== CG2930, isoform E (CG2930), Drosophila melanogaster ==

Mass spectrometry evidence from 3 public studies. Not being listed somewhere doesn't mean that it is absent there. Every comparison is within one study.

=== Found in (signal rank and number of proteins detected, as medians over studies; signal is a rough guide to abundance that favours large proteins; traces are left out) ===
- midgut | rank 350 of 1400 (1 study)
- whole body | rank 1200 of 3100 (1 study)
- female reproductive tract | rank 940 of 1700 (1 study)